**TG 8:0_18:1_18:2**

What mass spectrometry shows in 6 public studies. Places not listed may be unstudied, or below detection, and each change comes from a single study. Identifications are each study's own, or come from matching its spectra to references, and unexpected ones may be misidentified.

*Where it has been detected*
  bone (Homo sapiens) — 1 study
  lung airways (Mus musculus) — 1 study
  adipose tissue (Mus musculus) — 1 study
  lung (Mus musculus) — 1 study
  perigonadal white adipose tissue (Mus musculus) — 1 study
  blood plasma (Rattus norvegicus) — 1 study

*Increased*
  blood plasma of rats fed a high-fat diet | after meal vs before meal, high-fat diet | 5× (n=10)
  microdissected lung airways of adult male BALB/c mice | ozone vs filtered air, saline-sensitized | 1.9× (n=8)

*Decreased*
  blood plasma of rats fed a high-fat diet vs blood plasma of rats fed a low-fat control diet | high-fat diet vs low-fat control diet, before meal | 2.1× (n=10)
  microdissected lung airways of adult male BALB/c mice | house dust mite sensitization vs saline, filtered air | 1.8× (n=8)
  perigonadal white adipose tissue of adult mice | adipocyte-specific HSL knockout vs control | 1.9× (n=4)